Scpep1, Retinoid-inducible serine carboxypeptidase in Mus musculus (entries 1 to 202 of 404)

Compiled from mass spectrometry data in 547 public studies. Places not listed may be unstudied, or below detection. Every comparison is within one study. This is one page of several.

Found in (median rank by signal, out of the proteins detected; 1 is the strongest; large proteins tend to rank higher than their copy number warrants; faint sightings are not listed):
pancreatic cancer cells; rank 280 of 7100 (1 study)
macrophages; rank 270 of 5500 (2 studies, 260 to 270)
bone marrow-derived dendritic cells (Mus musculus with Murine coronavirus); rank 230 of 2600 (1 study)
hepatoma cells; rank 530 of 8600 (1 study)
B16 cells; rank 430 of 5600 (1 study)
lung tumor; rank 450 of 5500 (1 study)
liver sinusoidal endothelial cells; rank 490 of 6500 (1 study)
3T3-L1 adipocytes; rank 340 of 3000 (1 study)
reprogrammed hepatocytes; rank 390 of 3800 (1 study)
renal proximal tubule cells; rank 330 of 2000 (1 study)
Hoxb8-derived macrophages; rank 530 of 5100 (2 studies, 250 to 820)
peritoneal exudate cells; rank 530 of 4700 (1 study)
bone marrow-derived macrophages (Mus musculus with Mycobacterium avium); rank 380 of 2100 (1 study)
ovary; rank 700 of 6900 (2 studies, 330 to 1100)
podocytes; rank 730 of 7400 (1 study)
preosteoclasts; rank 630 of 5600 (1 study)
C2C12 myoblasts; rank 360 of 1700 (1 study)
AML12 cells; rank 670 of 5800 (2 studies, 560 to 790)
skin fibroblasts; rank 660 of 5400 (1 study)
IMG microglial cells; rank 800 of 7700 (2 studies, 770 to 830)
gonadal white adipocytes; rank 790 of 7600 (1 study)
Y1 cells; rank 530 of 3400 (1 study)
urine; rank 230 of 610 (5 studies, 160 to 390)
hepatocytes; rank 760 of 6600 (3 studies, 260 to 1400)
GT1-7 cells; rank 600 of 3700 (1 study)
aortic arch; rank 410 of 1700 (1 study)
lung fibroblasts; rank 860 of 7100 (1 study)
bone marrow-derived macrophages; rank 640 of 3600 (13 studies, middle half 520 to 720)
MIN6 cells; rank 860 of 5600 (2 studies, 640 to 1100)
bone marrow-derived dendritic cells; rank 630 of 2900 (2 studies, 160 to 1100)
lymph node fibroblastic reticular cells; rank 620 of 2800 (1 study)
large intestine; rank 1000 of 7300 (1 study)
NIH-3T3 cells; rank 780 of 4100 (8 studies, middle half 670 to 1000)
cultured microglia; rank 1000 of 7000 (1 study)
immortalized bone marrow-derived macrophages; rank 840 of 4400 (5 studies, 630 to 2200)
primary hepatocytes; rank 890 of 4900 (2 studies, 560 to 1200)
spinal cord macrophages; rank 1200 of 8400 (1 study)
paw skin; rank 1100 of 6900 (2 studies, 900 to 1200)
embryonic fibroblasts; rank 920 of 5000 (25 studies, middle half 730 to 1400)
B16-F10 cells; rank 1100 of 7400 (1 study)
granulosa cells; rank 750 of 3200 (1 study)
neuroblastoma tumor; rank 1200 of 8200 (2 studies, 960 to 1500)
C2C12 cells; rank 1100 of 6100 (2 studies, 660 to 1500)
calvarial osteoblasts; rank 940 of 4800 (1 study)
tenocytes; rank 1100 of 6200 (1 study)
KP-1 cells; rank 830 of 3600 (1 study)
mIMCD-3 cells; rank 1000 of 5100 (2 studies, 990 to 1000)
Pfa1 cells; rank 920 of 4100 (1 study)
iKras PDAC cells; rank 1000 of 5100 (1 study)
MEF cells; rank 1100 of 5100 (1 study)
cortical astrocytes; rank 1200 of 6500 (1 study)
kidney; rank 1100 of 4800 (28 studies, middle half 870 to 1300)
KPK cells; rank 960 of 3700 (1 study)
pericytes; rank 1100 of 5000 (1 study)
NCU10K cells; rank 980 of 3600 (1 study)
alveolar macrophages; rank 1000 of 4000 (1 study)
liver; rank 1100 of 4800 (91 studies, middle half 850 to 1500)
fibroblasts; rank 1300 of 6400 (2 studies, 1100 to 1600)
dorsal root ganglion macrophages; rank 720 of 1900 (1 study)
gastruloids; rank 1200 of 5000 (1 study)
spinal cord neural stem cells; rank 1300 of 5400 (1 study)
epididymal white adipose tissue; rank 1300 of 5500 (4 studies, 960 to 2000)
tendon; rank 950 of 3000 (2 studies, 270 to 1600)
CLU177 cells; rank 1100 of 4100 (1 study)
kidney (Mus musculus with Mouse kidney parvovirus); rank 810 of 2100 (1 study)
N9 microglia; rank 1400 of 6300 (1 study)
C2C12 myotubes; rank 1100 of 3800 (3 studies, 850 to 1100)
NSC-34 cells; rank 1400 of 6300 (1 study)
peritoneal mast cells; rank 1200 of 4700 (1 study)
jejunum; rank 1300 of 5400 (3 studies, 1000 to 2700)
spinal cord stem cell cultures; rank 1300 of 4900 (1 study)
gonadal adipose tissue; rank 1500 of 6400 (1 study)
splenic red pulp macrophages; rank 1500 of 6400 (1 study)
bone marrow inflammatory monocytes; rank 1500 of 6700 (1 study)
spleen; rank 1600 of 7000 (10 studies, middle half 1000 to 2000)
orthotopic ovarian tumor; rank 570 of 930 (1 study)
kidney tubules; rank 1500 of 6100 (2 studies, 1400 to 1500)
γδT17 cells; rank 1500 of 6100 (1 study)
embryonic stem cells; rank 1400 of 5000 (25 studies, middle half 1000 to 1700)
colon epithelial cells; rank 1300 of 4700 (5 studies, 1100 to 1700)
MutuDC cells; rank 1600 of 6400 (1 study)
LM3 cells; rank 1500 of 5800 (1 study)
pluripotent stem cells; rank 1700 of 7000 (1 study)
immortalized macrophages; rank 1200 of 3400 (2 studies, 1100 to 1300)
pancreatic islets; rank 1600 of 5900 (5 studies, 880 to 1800)
J774A.1 cells; rank 1600 of 5900 (1 study)
MPC3 cells; rank 1000 of 2500 (1 study)
bone marrow; rank 1800 of 7600 (2 studies, 1600 to 2000)
spermatogonia; rank 1600 of 5900 (2 studies, 1300 to 1900)
small intestine epithelium; rank 1400 of 4200 (2 studies, 780 to 1900)
peritoneal macrophages; rank 1700 of 6800 (1 study)
subcutaneous white adipose tissue; rank 1600 of 6100 (3 studies, 1300 to 1700)
TtT/GF cells; rank 940 of 2000 (1 study)
spleen B cells; rank 1600 of 5300 (1 study)
ileum; rank 1300 of 3800 (2 studies, 990 to 1700)
B cells; rank 1700 of 6000 (3 studies, 1600 to 3100)
skin; rank 1100 of 2700 (3 studies, 450 to 1800)
visceral adipose tissue; rank 2000 of 8700 (1 study)
small intestine; rank 1700 of 6000 (2 studies, 910 to 2500)
intestine; rank 1700 of 6000 (4 studies, 480 to 1800)
thoracic aorta; rank 2000 of 7900 (1 study)
Hepa 1-6 cells; rank 1700 of 6100 (2 studies, 1100 to 2400)
blastocyst; rank 1500 of 4400 (3 studies, 1200 to 2500)
intestinal organoids; rank 1500 of 4600 (3 studies, 1300 to 2600)
bEnd.3 cells; rank 1700 of 5300 (2 studies, 1600 to 1700)
embryo head; rank 2000 of 7400 (1 study)
intestinal epithelial cells; rank 2000 of 7300 (1 study)
submandibular gland; rank 1400 of 3600 (1 study)
adipose tissue; rank 1900 of 6500 (1 study)
RAW264.7 cells (Mus musculus with Streptococcus suis); rank 1300 of 2800 (1 study)
neural stem cells; rank 1500 of 4000 (3 studies, 1500 to 4700)
lens; rank 1300 of 3200 (1 study)
EpH4 cells; rank 1000 of 1800 (1 study)
astrocytes; rank 2000 of 6800 (2 studies, 900 to 3100)
muscle; rank 1500 of 3500 (2 studies, 860 to 2100)
embryo; rank 1900 of 5700 (1 study)
kidney medullary cells; rank 1600 of 4200 (1 study)
lymph node T cells; rank 2100 of 7000 (1 study)
RAW264.7 cells; rank 1800 of 5100 (4 studies, 110 to 2200)
lung; rank 2000 of 6300 (15 studies, middle half 1600 to 3300)
Neuro-2a cells; rank 2100 of 6900 (3 studies, 1800 to 2400)
aorta; rank 1600 of 4000 (4 studies, 1200 to 2100)
pulmonary artery smooth muscle cells; rank 1200 of 2200 (1 study)
brown adipose tissue; rank 1700 of 4500 (10 studies, middle half 1400 to 1900)
back skin; rank 1500 of 3600 (1 study)
circle of Willis; rank 1600 of 4000 (1 study)
kidney cortex; rank 1100 of 1700 (1 study)
stomach; rank 2300 of 7700 (3 studies, 1200 to 3600)
pancreatic cancer organoids; rank 1900 of 5100 (1 study)
LLC cells; rank 1900 of 5500 (1 study)
BV-2 cells; rank 2000 of 6200 (3 studies, 820 to 2400)
proximal colon; rank 2000 of 5900 (1 study)
head; rank 2000 of 5800 (1 study)
colon; rank 1600 of 3700 (10 studies, middle half 1500 to 2100)
distal colon; rank 2000 of 6000 (1 study)
sciatic nerve; rank 2100 of 6400 (5 studies, 1400 to 2900)
forepaw; rank 1600 of 3500 (1 study)
cerebrospinal fluid; rank 1200 of 1900 (3 studies)
glomerulus; rank 2000 of 5100 (4 studies, 1100 to 4300)
posterior presomitic mesoderm; rank 2400 of 7400 (1 study)
cancer-associated fibroblasts; rank 2100 of 5500 (1 study)
subcutaneous adipose tissue; rank 2300 of 6200 (2 studies, 2100 to 2400)
monocytic MDSCs; rank 1200 of 1900 (1 study)
cortical cultures; rank 1900 of 4200 (1 study)
RIL-175 cells; rank 1300 of 1900 (1 study)
forebrain; rank 2500 of 7600 (1 study)
CD8+ T cells; rank 2400 of 6800 (9 studies, middle half 2200 to 3600)
Pfa1 embryonic fibroblasts; rank 1300 of 1900 (1 study)
lung neutrophils; rank 1800 of 3800 (1 study)
somites; rank 2500 of 7500 (1 study)
reticulocytes; rank 1500 of 2500 (1 study)
ML-1 cells; rank 2500 of 7000 (1 study)
lineage-negative bone marrow cells; rank 1900 of 4000 (1 study)
cortical neurons; rank 2400 of 6500 (4 studies, 2000 to 3000)
anterior presomitic mesoderm; rank 2600 of 7500 (1 study)
skeletal muscle; rank 2400 of 6500 (3 studies, 2300 to 4300)
osteoclasts; rank 1800 of 3400 (1 study)
kidney glomerulus; rank 2800 of 8800 (1 study)
MH22a cells; rank 2400 of 6300 (1 study)
primary myoblasts; rank 2200 of 5000 (2 studies, 1400 to 3000)
small cell lung cancer cells; rank 2300 of 5700 (1 study)
retinal progenitor cells; rank 2100 of 4700 (1 study)
CGR8 cells; rank 2400 of 6000 (1 study)
dorsal root ganglion; rank 2800 of 7900 (3 studies, 2100 to 3600)
cardiac outflow tract; rank 2500 of 6200 (1 study)
pancreatic ductal adenocarcinoma xenograft (Homo sapiens with Mus musculus); rank 1700 of 2800 (1 study)
activated splenocytes; rank 2300 of 5000 (1 study)
microglia; rank 2400 of 5600 (8 studies, middle half 1700 to 2800)
saliva; rank 1700 of 2700 (1 study)
diaphragm; rank 2500 of 6100 (1 study)
glomeruli; rank 3200 of 9700 (1 study)
testis; rank 2400 of 5500 (8 studies, middle half 1600 to 3000)
cecum; rank 2100 of 4200 (1 study)
BMA3.1A7 cells; rank 2500 of 5500 (1 study)
pancreas; rank 2900 of 7400 (2 studies, 2600 to 3200)
femur; rank 2600 of 6200 (1 study)
Th2 cells; rank 2800 of 7100 (1 study)
cortex; rank 2800 of 6700 (1 study)
cultured hippocampal neurons; rank 2300 of 4400 (1 study)
morula; rank 2000 of 3300 (1 study)
T cells; rank 2600 of 5700 (2 studies, 1900 to 3400)
quadriceps muscle; rank 2400 of 4700 (2 studies, 2000 to 2800)
prefrontal cortex; rank 2800 of 6200 (1 study)
Hoxb8-FL cells; rank 1800 of 2600 (1 study)
muscle stem cells; rank 2700 of 5900 (2 studies, 2000 to 3400)
cortical cultures (Mus musculus with Human alphaherpesvirus 1); rank 2300 of 4100 (1 study)
colon epithelium (Mus musculus with Citrobacter rodentium); rank 2800 of 6300 (1 study)
cerebellum; rank 2200 of 3600 (2 studies, 200 to 4100)
prostate; rank 2000 of 3100 (2 studies, 2000 to 2100)
spermatocytes; rank 3000 of 7000 (1 study)
cytotoxic T cells; rank 3000 of 6700 (4 studies, 2900 to 4100)
CD4+ T cells; rank 3100 of 7100 (5 studies, 1800 to 4100)
primary neurons; rank 3600 of 9200 (1 study)
fetal liver HSPCs; rank 2300 of 3800 (1 study)
Th17 cells; rank 2900 of 6000 (1 study)
pancreatic epithelial cells; rank 2800 of 5400 (1 study)
forearm bone; rank 3000 of 6400 (1 study)
E0771 cells; rank 2900 of 6000 (1 study)
natural killer cells; rank 2600 of 4600 (2 studies, 2200 to 2900)
pelvis; rank 3000 of 6100 (1 study)
colon (Mus musculus with Citrobacter rodentium); rank 2700 of 4700 (1 study)
hematopoietic progenitor cells; rank 3300 of 6600 (1 study)